Trophozoite stage antigen (PF3D7_0318700) in Plasmodium falciparum

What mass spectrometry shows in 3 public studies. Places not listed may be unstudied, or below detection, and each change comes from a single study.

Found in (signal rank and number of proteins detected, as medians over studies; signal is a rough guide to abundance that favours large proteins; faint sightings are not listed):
- gametocytes	rank 2000 of 4300 (1 study)
- cultured cells (Plasmodium falciparum with Homo sapiens)	rank 1600 of 2500 (1 study)

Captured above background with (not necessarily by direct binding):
- PhIL1-BirA-GFP with biotin vs wild-type 3D7 with biotin [streptavidin pull-downs from Plasmodium falciparum PfPhIL1-BirA-GFP blood-stage parasites vs streptavidin pull-downs from Plasmodium falciparum 3D7 blood-stage parasites]: 6.8-fold (n=2)